PEPD – Peptidase D, Macaca fascicularis

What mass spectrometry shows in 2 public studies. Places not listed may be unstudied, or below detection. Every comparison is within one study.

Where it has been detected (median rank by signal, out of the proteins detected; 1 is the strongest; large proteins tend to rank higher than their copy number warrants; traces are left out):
- spinal cord; rank 1000 of 5200 (1 study)
- cerebral cortex; rank 1400 of 5300 (1 study)

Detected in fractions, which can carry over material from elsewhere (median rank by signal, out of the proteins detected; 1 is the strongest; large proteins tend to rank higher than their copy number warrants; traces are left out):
- cerebral cortex, synaptosomes; rank 1600 of 7900 (1 study)